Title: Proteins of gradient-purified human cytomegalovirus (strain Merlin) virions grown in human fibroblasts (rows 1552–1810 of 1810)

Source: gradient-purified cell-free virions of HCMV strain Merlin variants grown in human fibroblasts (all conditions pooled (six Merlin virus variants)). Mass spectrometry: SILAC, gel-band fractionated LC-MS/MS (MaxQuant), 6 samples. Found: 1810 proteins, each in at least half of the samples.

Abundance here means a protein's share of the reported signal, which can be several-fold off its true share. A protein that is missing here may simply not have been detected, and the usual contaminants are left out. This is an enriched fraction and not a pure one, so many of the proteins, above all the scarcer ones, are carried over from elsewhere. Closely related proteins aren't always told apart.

1552. HTATIP2 (Protein HTATIP2): 2.4 ppm, detected in 3 of 6
1553. SRGAP2/SRGAP1/SRGAP2C/… (SLIT-ROBO Rho GTPase-activating protein 2): 2.4 ppm, detected in 4 of 6
1554. NCDN (Neurochondrin): 2.4 ppm, detected in 4 of 6
1555. STX3 (Syntaxin-3): 2.3 ppm, detected in 3 of 6
1556. BAX (Apoptosis regulator BAX): 2.3 ppm, detected in 4 of 6
1557. UCHL3 (Ubiquitin carboxyl-terminal hydrolase isozyme L3): 2.3 ppm, detected in 3 of 6
1558. RPS6KA1 (Ribosomal protein S6 kinase alpha-1): 2.3 ppm, detected in 4 of 6
1559. ELOC (Elongin-C): 2.3 ppm, detected in 3 of 6
1560. EIF4E2 (Eukaryotic translation initiation factor 4E type 2): 2.3 ppm, detected in 3 of 6
1561. CCNB1 (G2/mitotic-specific cyclin-B1): 2.3 ppm, detected in 4 of 6
1562. SERBP1 (SERPINE1 mRNA-binding protein 1): 2.3 ppm, detected in 4 of 6
1563. VPS51 (Vacuolar protein sorting-associated protein 51 homolog): 2.3 ppm, detected in 4 of 6
1564. TBC1D23 (TBC1 domain family member 23): 2.2 ppm, detected in 3 of 6
1565. ENPP1 (Ectonucleotide pyrophosphatase/phosphodiesterase family member 1): 2.2 ppm, detected in 3 of 6
1566. GBA1 (Lysosomal acid glucosylceramidase): 2.2 ppm, detected in 3 of 6
1567. ATP13A1 (Endoplasmic reticulum transmembrane helix translocase): 2.2 ppm, detected in 4 of 6
1568. PFDN2 (Prefoldin subunit 2): 2.2 ppm, detected in 3 of 6
1569. USP7 (Ubiquitin carboxyl-terminal hydrolase 7): 2.2 ppm, detected in 4 of 6
1570. EML4 (Echinoderm microtubule-associated protein-like 4): 2.2 ppm, detected in 3 of 6
1571. MTOR (Serine/threonine-protein kinase mTOR): 2.2 ppm, detected in 4 of 6
1572. LRRFIP1 (Leucine-rich repeat flightless-interacting protein 1): 2.2 ppm, detected in 4 of 6
1573. GMDS (GDP-mannose 4,6 dehydratase): 2.2 ppm, detected in 3 of 6
1574. DYNC1LI2 (Cytoplasmic dynein 1 light intermediate chain 2): 2.1 ppm, detected in 3 of 6
1575. HELI (DNA replication helicase) from Human cytomegalovirus: 2.1 ppm, detected in 3 of 6
1576. CHMP1B (Charged multivesicular body protein 1b): 2.1 ppm, detected in 3 of 6
1577. ADAM10 (Disintegrin and metalloproteinase domain-containing protein 10): 2.1 ppm, detected in 3 of 6
1578. RECQL (ATP-dependent DNA helicase Q1): 2.1 ppm, detected in 3 of 6
1579. SLC27A4 (Long-chain fatty acid transport protein 4): 2.1 ppm, detected in 3 of 6
1580. RAP2B/RAP2A (Ras-related protein Rap-2b): 2.1 ppm, detected in 3 of 6
1581. CBR3 (Carbonyl reductase [NADPH] 3): 2.1 ppm, detected in 3 of 6
1582. SLK (STE20-like serine/threonine-protein kinase): 2.1 ppm, detected in 4 of 6
1583. IPO8 (Importin-8): 2.1 ppm, detected in 3 of 6
1584. RPL36AL/RPL36A (Ribosomal protein eL42-like): 2 ppm, detected in 3 of 6
1585. ATG9A (Autophagy-related protein 9A): 2 ppm, detected in 5 of 6
1586. PSME4 (Proteasome activator complex subunit 4): 2 ppm, detected in 5 of 6
1587. XPOT (Exportin-T): 2 ppm, detected in 3 of 6
1588. EIF4B (Eukaryotic translation initiation factor 4B): 2 ppm, detected in 3 of 6
1589. NPLOC4 (Nuclear protein localization protein 4 homolog): 2 ppm, detected in 3 of 6
1590. UL23 (Tegument protein UL23) from Human cytomegalovirus: 2 ppm, detected in 3 of 6
1591. RSL1D1 (Ribosomal L1 domain-containing protein 1): 2 ppm, detected in 3 of 6
1592. LRRC47 (Leucine-rich repeat-containing protein 47): 2 ppm, detected in 3 of 6
1593. HGS (Hepatocyte growth factor-regulated tyrosine kinase substrate): 2 ppm, detected in 4 of 6
1594. ALDH1L2 (Mitochondrial 10-formyltetrahydrofolate dehydrogenase): 2 ppm, detected in 3 of 6
1595. SGPL1 (Sphingosine-1-phosphate lyase 1): 2 ppm, detected in 3 of 6
1596. P3H4 (Endoplasmic reticulum protein SC65): 2 ppm, detected in 3 of 6
1597. SMC2 (Structural maintenance of chromosomes protein 2): 2 ppm, detected in 3 of 6
1598. STXBP3 (Syntaxin-binding protein 3): 1.9 ppm, detected in 3 of 6
1599. THOP1 (Thimet oligopeptidase): 1.9 ppm, detected in 4 of 6
1600. MTX1 (Metaxin-1): 1.9 ppm, detected in 3 of 6
1601. TAP2 (Antigen peptide transporter 2): 1.9 ppm, detected in 4 of 6
1602. CKAP2 (Cytoskeleton-associated protein 2): 1.9 ppm, detected in 4 of 6
1603. AAK1 (AP2-associated protein kinase 1): 1.9 ppm, detected in 4 of 6
1604. ILF2 (Interleukin enhancer-binding factor 2): 1.9 ppm, detected in 3 of 6
1605. PSMD9 (26S proteasome non-ATPase regulatory subunit 9): 1.9 ppm, detected in 3 of 6
1606. AFDN (Afadin): 1.9 ppm, detected in 5 of 6
1607. CLCN7 (H(+)/Cl(-) exchange transporter 7): 1.9 ppm, detected in 5 of 6
1608. NUP188 (Nucleoporin NUP188): 1.9 ppm, detected in 4 of 6
1609. LAMB2 (Laminin subunit beta-2): 1.9 ppm, detected in 3 of 6
1610. STK10 (Serine/threonine-protein kinase 10): 1.9 ppm, detected in 4 of 6
1611. UACA (Uveal autoantigen with coiled-coil domains and ankyrin repeats): 1.9 ppm, detected in 3 of 6
1612. CCDC124 (Coiled-coil domain-containing protein 124): 1.8 ppm, detected in 3 of 6
1613. PRPF6 (Pre-mRNA-processing factor 6): 1.8 ppm, detected in 3 of 6
1614. CASP3 (Caspase-3): 1.8 ppm, detected in 3 of 6
1615. MSMO1 (Methylsterol monooxygenase 1): 1.8 ppm, detected in 3 of 6
1616. STXBP2 (Syntaxin-binding protein 2): 1.8 ppm, detected in 4 of 6
1617. LIMA1 (LIM domain and actin-binding protein 1): 1.8 ppm, detected in 3 of 6
1618. UL14 (Uncharacterized protein UL14) from Human cytomegalovirus: 1.8 ppm, detected in 3 of 6
1619. H2AZ2/H2AZ1 (Histone H2A.V): 1.8 ppm, detected in 3 of 6
1620. BGN (Biglycan): 1.8 ppm, detected in 3 of 6
1621. MYO1E (Unconventional myosin-Ie): 1.8 ppm, detected in 4 of 6
1622. SORD (Sorbitol dehydrogenase): 1.8 ppm, detected in 3 of 6
1623. HNRNPAB (Heterogeneous nuclear ribonucleoprotein A/B): 1.8 ppm, detected in 5 of 6
1624. RBM15 (RNA-binding protein 15): 1.7 ppm, detected in 4 of 6
1625. TRAPPC5 (Trafficking protein particle complex subunit 5): 1.7 ppm, detected in 3 of 6
1626. CUL2 (Cullin-2): 1.7 ppm, detected in 3 of 6
1627. HMOX2 (Heme oxygenase 2): 1.7 ppm, detected in 3 of 6
1628. RAB12 (Ras-related protein Rab-12): 1.7 ppm, detected in 4 of 6
1629. RAB3GAP2 (Rab3 GTPase-activating protein non-catalytic subunit): 1.7 ppm, detected in 3 of 6
1630. EMC3 (ER membrane protein complex subunit 3): 1.7 ppm, detected in 3 of 6
1631. SPART (Spartin): 1.7 ppm, detected in 3 of 6
1632. TRAPPC11 (Trafficking protein particle complex subunit 11): 1.7 ppm, detected in 3 of 6
1633. HSPA4L (Heat shock 70 kDa protein 4L): 1.7 ppm, detected in 3 of 6
1634. TIMM50 (Mitochondrial import inner membrane translocase subunit TIM50): 1.7 ppm, detected in 3 of 6
1635. SRR (Serine racemase): 1.7 ppm, detected in 3 of 6
1636. ABHD12 (Lysophosphatidylserine lipase ABHD12): 1.7 ppm, detected in 3 of 6
1637. COG5 (Conserved oligomeric Golgi complex subunit 5): 1.6 ppm, detected in 4 of 6
1638. TNFRSF10B (Tumor necrosis factor receptor superfamily member 10B): 1.6 ppm, detected in 3 of 6
1639. SNX33 (Sorting nexin-33): 1.6 ppm, detected in 3 of 6
1640. TTC9C (Tetratricopeptide repeat protein 9C): 1.6 ppm, detected in 3 of 6
1641. SEC24D (Protein transport protein Sec24D): 1.6 ppm, detected in 3 of 6
1642. STAU1 (Double-stranded RNA-binding protein Staufen homolog 1): 1.6 ppm, detected in 3 of 6
1643. RRM1 (Ribonucleoside-diphosphate reductase large subunit): 1.6 ppm, detected in 3 of 6
1644. NRDC (Nardilysin): 1.6 ppm, detected in 3 of 6
1645. MAP1S (Microtubule-associated protein 1S): 1.6 ppm, detected in 3 of 6
1646. ZW10 (Centromere/kinetochore protein zw10 homolog): 1.6 ppm, detected in 3 of 6
1647. MCM7 (DNA replication licensing factor MCM7): 1.6 ppm, detected in 3 of 6
1648. ELP1 (Elongator complex protein 1): 1.6 ppm, detected in 4 of 6
1649. PEA15 (Astrocytic phosphoprotein PEA-15): 1.6 ppm, detected in 3 of 6
1650. PPP1R18 (Phostensin): 1.6 ppm, detected in 4 of 6
1651. TXLNA (Alpha-taxilin): 1.6 ppm, detected in 3 of 6
1652. ITGA11 (Integrin alpha-11): 1.6 ppm, detected in 3 of 6
1653. GLO1 (Lactoylglutathione lyase): 1.6 ppm, detected in 3 of 6
1654. LPCAT1 (Lysophosphatidylcholine acyltransferase 1): 1.5 ppm, detected in 3 of 6
1655. TTLL12 (Tubulin--tyrosine ligase-like protein 12): 1.5 ppm, detected in 4 of 6
1656. PDCL3 (Phosducin-like protein 3): 1.5 ppm, detected in 4 of 6
1657. YIPF5 (Protein YIPF5): 1.5 ppm, detected in 4 of 6
1658. SLC2A3/SLC2A14 (Solute carrier family 2, facilitated glucose transporter member 3): 1.5 ppm, detected in 3 of 6
1659. PRRC2C (Protein PRRC2C): 1.5 ppm, detected in 4 of 6
1660. TRAPPC4 (Trafficking protein particle complex subunit 4): 1.5 ppm, detected in 3 of 6
1661. NDUFB4 (NADH dehydrogenase [ubiquinone] 1 beta subcomplex subunit 4): 1.5 ppm, detected in 3 of 6
1662. LTA4H (Leukotriene A-4 hydrolase): 1.5 ppm, detected in 3 of 6
1663. KIAA0319L (Dyslexia-associated protein KIAA0319-like protein): 1.5 ppm, detected in 3 of 6
1664. COL14A1 (Collagen alpha-1(XIV) chain): 1.5 ppm, detected in 3 of 6
1665. GBF1 (Golgi-specific brefeldin A-resistance guanine nucleotide exchange factor 1): 1.5 ppm, detected in 3 of 6
1666. NAA50 (N-alpha-acetyltransferase 50): 1.5 ppm, detected in 3 of 6
1667. TOLLIP (Toll-interacting protein): 1.5 ppm, detected in 4 of 6
1668. ABCD1 (ATP-binding cassette sub-family D member 1): 1.5 ppm, detected in 4 of 6
1669. COPZ1 (Coatomer subunit zeta-1): 1.4 ppm, detected in 3 of 6
1670. NOMO1 (BOS complex subunit NOMO1): 1.4 ppm, detected in 3 of 6
1671. RNF213 (E3 ubiquitin-protein ligase RNF213): 1.4 ppm, detected in 4 of 6
1672. PREP (Prolyl endopeptidase): 1.4 ppm, detected in 3 of 6
1673. CDC16 (Cell division cycle protein 16 homolog): 1.4 ppm, detected in 3 of 6
1674. DHRS7B (Dehydrogenase/reductase SDR family member 7B): 1.4 ppm, detected in 3 of 6
1675. RAB3GAP1 (Rab3 GTPase-activating protein catalytic subunit): 1.4 ppm, detected in 5 of 6
1676. RRM2 (Ribonucleoside-diphosphate reductase subunit M2): 1.4 ppm, detected in 3 of 6
1677. PRPF8 (Pre-mRNA-processing-splicing factor 8): 1.4 ppm, detected in 3 of 6
1678. H6PD (GDH/6PGL endoplasmic bifunctional protein): 1.4 ppm, detected in 3 of 6
1679. ANXA3 (Annexin A3): 1.3 ppm, detected in 3 of 6
1680. PIP4K2C (Phosphatidylinositol 5-phosphate 4-kinase type-2 gamma): 1.3 ppm, detected in 4 of 6
1681. XPO6 (Exportin-6): 1.3 ppm, detected in 3 of 6
1682. CSTF2 (Cleavage stimulation factor subunit 2): 1.3 ppm, detected in 4 of 6
1683. PTPN23 (Tyrosine-protein phosphatase non-receptor type 23): 1.3 ppm, detected in 3 of 6
1684. AIFM1 (Apoptosis-inducing factor 1, mitochondrial): 1.3 ppm, detected in 4 of 6
1685. DOCK9 (Dedicator of cytokinesis protein 9): 1.3 ppm, detected in 5 of 6
1686. HNRNPDL (Heterogeneous nuclear ribonucleoprotein D-like): 1.3 ppm, detected in 4 of 6
1687. PDXDC1 (Pyridoxal-dependent decarboxylase domain-containing protein 1): 1.3 ppm, detected in 4 of 6
1688. DHX57 (Putative ATP-dependent RNA helicase DHX57): 1.2 ppm, detected in 3 of 6
1689. ANKRD26 (Ankyrin repeat domain-containing protein 26): 1.2 ppm, detected in 4 of 6
1690. SMC4 (Structural maintenance of chromosomes protein 4): 1.2 ppm, detected in 3 of 6
1691. DNAJC10 (DnaJ homolog subfamily C member 10): 1.2 ppm, detected in 3 of 6
1692. PRKAR1A (cAMP-dependent protein kinase type I-alpha regulatory subunit): 1.2 ppm, detected in 3 of 6
1693. LAMA4 (Laminin subunit alpha-4): 1.2 ppm, detected in 3 of 6
1694. NEK7/NEK6 (Serine/threonine-protein kinase Nek7): 1.2 ppm, detected in 3 of 6
1695. VPS11 (Vacuolar protein sorting-associated protein 11 homolog): 1.2 ppm, detected in 3 of 6
1696. MCU (Calcium uniporter protein, mitochondrial): 1.2 ppm, detected in 3 of 6
1697. UROD (Uroporphyrinogen decarboxylase): 1.2 ppm, detected in 3 of 6
1698. NUP160 (Nuclear pore complex protein Nup160): 1.2 ppm, detected in 3 of 6
1699. SRPRA (Signal recognition particle receptor subunit alpha): 1.2 ppm, detected in 3 of 6
1700. AGO2 (Protein argonaute-2): 1.2 ppm, detected in 3 of 6
1701. DENR (Density-regulated protein): 1.2 ppm, detected in 3 of 6
1702. IPO4 (Importin-4): 1.2 ppm, detected in 3 of 6
1703. SKIC3 (Superkiller complex protein 3): 1.2 ppm, detected in 4 of 6
1704. ARHGEF7 (Rho guanine nucleotide exchange factor 7): 1.1 ppm, detected in 4 of 6
1705. MAGED2 (Melanoma-associated antigen D2): 1.1 ppm, detected in 3 of 6
1706. TRIM28 (Transcription intermediary factor 1-beta): 1.1 ppm, detected in 3 of 6
1707. RB1 (Retinoblastoma-associated protein): 1.1 ppm, detected in 3 of 6
1708. FBN1 (Fibrillin-1): 1.1 ppm, detected in 4 of 6
1709. MCM4 (DNA replication licensing factor MCM4): 1.1 ppm, detected in 4 of 6
1710. ATXN2 (Ataxin-2): 1.1 ppm, detected in 3 of 6
1711. ARHGEF1 (Rho guanine nucleotide exchange factor 1): 1.1 ppm, detected in 3 of 6
1712. OCIAD2 (OCIA domain-containing protein 2): 1.1 ppm, detected in 3 of 6
1713. TUBGCP3 (Gamma-tubulin complex component 3): 1.1 ppm, detected in 3 of 6
1714. EDC4 (Enhancer of mRNA-decapping protein 4): 1.1 ppm, detected in 3 of 6
1715. TMX2 (Thioredoxin-related transmembrane protein 2): 1.1 ppm, detected in 4 of 6
1716. NTPCR (Cancer-related nucleoside-triphosphatase): 1.1 ppm, detected in 3 of 6
1717. HEATR5B (HEAT repeat-containing protein 5B): 1.1 ppm, detected in 4 of 6
1718. PNKP (Bifunctional polynucleotide phosphatase/kinase): 1.1 ppm, detected in 3 of 6
1719. CRELD1 (Protein disulfide isomerase CRELD1): 1.1 ppm, detected in 3 of 6
1720. LMF2 (Lipase maturation factor 2): 1.1 ppm, detected in 3 of 6
1721. SLAIN2 (SLAIN motif-containing protein 2): 1 ppm, detected in 4 of 6
1722. EPS8 (Epidermal growth factor receptor kinase substrate 8): 1 ppm, detected in 3 of 6
1723. LARP1 (La-related protein 1): 1 ppm, detected in 3 of 6
1724. APEH (Acylamino-acid-releasing enzyme): 1 ppm, detected in 3 of 6
1725. SLC25A4 (ADP/ATP translocase 1): 1 ppm, detected in 3 of 6
1726. OPA1 (Dynamin-like GTPase OPA1, mitochondrial): 1 ppm, detected in 3 of 6
1727. KHDRBS1 (KH domain-containing, RNA-binding, signal transduction-associated protein 1): 0.99 ppm, detected in 3 of 6
1728. TIPRL (TIP41-like protein): 0.99 ppm, detected in 3 of 6
1729. EPS15L1 (Epidermal growth factor receptor substrate 15-like 1): 0.98 ppm, detected in 4 of 6
1730. RFTN1 (Raftlin): 0.97 ppm, detected in 3 of 6
1731. S1PR1 (Sphingosine 1-phosphate receptor 1): 0.97 ppm, detected in 3 of 6
1732. FBLN1 (Fibulin-1): 0.95 ppm, detected in 3 of 6
1733. SPTLC2 (Serine palmitoyltransferase 2): 0.95 ppm, detected in 3 of 6
1734. NRBP1 (Nuclear receptor-binding protein): 0.93 ppm, detected in 3 of 6
1735. PNPT1 (Polyribonucleotide nucleotidyltransferase 1, mitochondrial): 0.92 ppm, detected in 3 of 6
1736. CYFIP2 (Cytoplasmic FMR1-interacting protein 2): 0.92 ppm, detected in 3 of 6
1737. SNRPB/SNRPN (Small nuclear ribonucleoprotein-associated proteins B and B'): 0.92 ppm, detected in 3 of 6
1738. UBE2O ((E3-independent) E2 ubiquitin-conjugating enzyme): 0.92 ppm, detected in 4 of 6
1739. KIF11 (Kinesin-like protein KIF11): 0.91 ppm, detected in 3 of 6
1740. NUP98 (Nuclear pore complex protein Nup98-Nup96): 0.91 ppm, detected in 3 of 6
1741. MAP4K5 (Mitogen-activated protein kinase kinase kinase kinase 5): 0.89 ppm, detected in 3 of 6
1742. PAWR (PRKC apoptosis WT1 regulator protein): 0.89 ppm, detected in 3 of 6
1743. DBNL (Drebrin-like protein): 0.89 ppm, detected in 3 of 6
1744. VPS13C (Intermembrane lipid transfer protein VPS13C): 0.88 ppm, detected in 4 of 6
1745. ANKH (Mineralization regulator ANKH): 0.88 ppm, detected in 4 of 6
1746. HNRNPUL1 (Heterogeneous nuclear ribonucleoprotein U-like protein 1): 0.86 ppm, detected in 3 of 6
1747. HK2 (Hexokinase-2): 0.85 ppm, detected in 3 of 6
1748. HSPB8 (Heat shock protein beta-8): 0.85 ppm, detected in 3 of 6
1749. SPINT2 (Kunitz-type protease inhibitor 2): 0.84 ppm, detected in 3 of 6
1750. SNX4 (Sorting nexin-4): 0.83 ppm, detected in 3 of 6
1751. CORO7 (Coronin-7): 0.82 ppm, detected in 3 of 6
1752. FHL3 (Four and a half LIM domains protein 3): 0.82 ppm, detected in 3 of 6
1753. TMTC3 (Protein O-mannosyl-transferase TMTC3): 0.82 ppm, detected in 3 of 6
1754. ATXN2L (Ataxin-2-like protein): 0.8 ppm, detected in 4 of 6
1755. ELOVL1 (Very long chain fatty acid elongase 1): 0.8 ppm, detected in 3 of 6
1756. USP15/USP4 (Ubiquitin carboxyl-terminal hydrolase 15): 0.79 ppm, detected in 4 of 6
1757. MARCKSL1 (MARCKS-related protein): 0.79 ppm, detected in 3 of 6
1758. FYCO1 (FYVE and coiled-coil domain-containing protein 1): 0.79 ppm, detected in 4 of 6
1759. NRP2 (Neuropilin-2): 0.77 ppm, detected in 3 of 6
1760. FBXW11 (F-box/WD repeat-containing protein 11): 0.76 ppm, detected in 3 of 6
1761. OCC1 (Overexpressed in colon carcinoma 1 protein): 0.76 ppm, detected in 4 of 6
1762. ZNF598 (E3 ubiquitin-protein ligase ZNF598): 0.75 ppm, detected in 3 of 6
1763. UAP1 (UDP-N-acetylhexosamine pyrophosphorylase): 0.75 ppm, detected in 3 of 6
1764. WNT5A (Protein Wnt-5a): 0.74 ppm, detected in 3 of 6
1765. PRPSAP2 (Phosphoribosyl pyrophosphate synthase-associated protein 2): 0.73 ppm, detected in 3 of 6
1766. EXOC2 (Exocyst complex component 2): 0.72 ppm, detected in 3 of 6
1767. SYNJ1 (Synaptojanin-1): 0.66 ppm, detected in 5 of 6
1768. ARHGEF10 (Rho guanine nucleotide exchange factor 10): 0.65 ppm, detected in 3 of 6
1769. ECM1 (Extracellular matrix protein 1): 0.64 ppm, detected in 3 of 6
1770. FAT1 (Protocadherin Fat 1): 0.64 ppm, detected in 4 of 6
1771. CELF1/CELF2 (CUGBP Elav-like family member 1): 0.64 ppm, detected in 3 of 6
1772. WDR44 (WD repeat-containing protein 44): 0.64 ppm, detected in 3 of 6
1773. UBE3C (Ubiquitin-protein ligase E3C): 0.64 ppm, detected in 4 of 6
1774. ABR (Active breakpoint cluster region-related protein): 0.64 ppm, detected in 3 of 6
1775. TRAM1 (Translocating chain-associated membrane protein 1): 0.63 ppm, detected in 3 of 6
1776. COPG2 (Coatomer subunit gamma-2): 0.63 ppm, detected in 3 of 6
1777. SUPT5H (Transcription elongation factor SPT5): 0.61 ppm, detected in 3 of 6
1778. CEP41 (Centrosomal protein of 41 kDa): 0.58 ppm, detected in 3 of 6
1779. ACAP2 (Arf-GAP with coiled-coil, ANK repeat and PH domain-containing protein 2): 0.57 ppm, detected in 3 of 6
1780. LAMA5 (Laminin subunit alpha-5): 0.55 ppm, detected in 4 of 6
1781. UL13 (Uncharacterized protein UL13) from Human cytomegalovirus: 0.54 ppm, detected in 3 of 6
1782. PPP1R12A (Protein phosphatase 1 regulatory subunit 12A): 0.53 ppm, detected in 3 of 6
1783. ASMTL (Probable bifunctional dTTP/UTP pyrophosphatase/methyltransferase protein): 0.5 ppm, detected in 4 of 6
1784. EFCAB14 (EF-hand calcium-binding domain-containing protein 14): 0.5 ppm, detected in 3 of 6
1785. NFKB2 (Nuclear factor NF-kappa-B p100 subunit): 0.49 ppm, detected in 3 of 6
1786. USP24 (Ubiquitin carboxyl-terminal hydrolase 24): 0.49 ppm, detected in 3 of 6
1787. MFSD10 (Major facilitator superfamily domain-containing protein 10): 0.47 ppm, detected in 4 of 6
1788. PAPSS2 (Bifunctional 3'-phosphoadenosine 5'-phosphosulfate synthase 2): 0.46 ppm, detected in 3 of 6
1789. SMTN (Smoothelin): 0.46 ppm, detected in 3 of 6
1790. CDC42BPB (Serine/threonine-protein kinase MRCK beta): 0.44 ppm, detected in 3 of 6
1791. PIK3R4 (Phosphoinositide 3-kinase regulatory subunit 4): 0.44 ppm, detected in 3 of 6
1792. TMEM106B (Transmembrane protein 106B): 0.43 ppm, detected in 3 of 6
1793. TJP1 (Tight junction protein 1): 0.43 ppm, detected in 3 of 6
1794. SLC29A1 (Equilibrative nucleoside transporter 1): 0.4 ppm, detected in 3 of 6
1795. PELP1 (Proline-, glutamic acid- and leucine-rich protein 1): 0.39 ppm, detected in 3 of 6
1796. DOCK1 (Dedicator of cytokinesis protein 1): 0.37 ppm, detected in 3 of 6
1797. ABCC5/ABCC2 (ATP-binding cassette sub-family C member 5): 0.37 ppm, detected in 3 of 6
1798. UBXN1 (UBX domain-containing protein 1): 0.36 ppm, detected in 3 of 6
1799. ATP11C (Phospholipid-transporting ATPase IG): 0.34 ppm, detected in 3 of 6
1800. PSEN2 (Presenilin-2): 0.33 ppm, detected in 3 of 6
1801. MYO9B (Unconventional myosin-IXb): 0.27 ppm, detected in 3 of 6
1802. PLPP3 (Phospholipid phosphatase 3): 0.22 ppm, detected in 3 of 6
1803. TFCP2 (Alpha-globin transcription factor CP2): 0.22 ppm, detected in 3 of 6
1804. ATP2B3 (Plasma membrane calcium-transporting ATPase 3): 0.22 ppm, detected in 3 of 6
1805. PTDSS2 (Phosphatidylserine synthase 2): 0.21 ppm, detected in 3 of 6
1806. PCNP (PEST proteolytic signal-containing nuclear protein): 0.2 ppm, detected in 3 of 6
1807. SEMA3B (Semaphorin-3B): 0.2 ppm, detected in 3 of 6
1808. CYBC1 (Cytochrome b-245 chaperone 1): 0.18 ppm, detected in 3 of 6
1809. GIT2 (ARF GTPase-activating protein GIT2): 0.17 ppm, detected in 3 of 6
1810. RPTOR (Regulatory-associated protein of mTOR): 0.13 ppm, detected in 3 of 6